## Bos taurus CSN1S1 (Alpha-S1-casein)

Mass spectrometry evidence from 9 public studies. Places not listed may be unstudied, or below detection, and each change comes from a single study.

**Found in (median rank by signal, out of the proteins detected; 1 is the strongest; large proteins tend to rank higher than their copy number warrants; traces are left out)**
- cottage cheese (microbial community with Bos taurus): rank 1 of 700 (1 study)
- sour cream (microbial community with Bos taurus): rank 1 of 400 (1 study)
- kefir (microbial community with Bos taurus): rank 2 of 390 (1 study)
- milk (Bos mutus with Bos taurus): rank 3 of 410 (1 study)
- milk: rank 4 of 400 (3 studies, 3 to 4)
- Brie cheese (microbial community with Bos taurus): rank 11 of 1400 (1 study)
- kidney: rank 740 of 5200 (1 study)
- peripheral blood lymphocytes: rank 720 of 1900 (1 study)
- embryo: rank 830 of 1700 (1 study)
- blastocyst: rank 1100 of 2000 (1 study)

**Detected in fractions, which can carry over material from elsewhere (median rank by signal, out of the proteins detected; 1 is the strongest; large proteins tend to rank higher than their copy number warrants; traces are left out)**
- milk, extracellular vesicles: rank 4 of 500 (2 studies, 1 to 8)
- infant formula, extracellular vesicles: rank 6 of 480 (1 study)